# PRPS1 Ribose-phosphate pyrophosphokinase 1 in Chlorocebus sabaeus [A0A0D9R9Q1]

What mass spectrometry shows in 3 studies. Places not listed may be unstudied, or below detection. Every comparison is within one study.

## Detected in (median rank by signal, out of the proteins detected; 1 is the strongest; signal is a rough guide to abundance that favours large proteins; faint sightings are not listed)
- COS-7 cells	no. 2000 of 7900 (1 study)
- Vero E6 cells (Chlorocebus sabaeus with Severe acute respiratory syndrome coronavirus 2)	no. 2700 of 5200 (2 studies, 2100 to 3200)
- Vero E6 cells	no. 2800 of 5100 (2 studies, 2200 to 3500)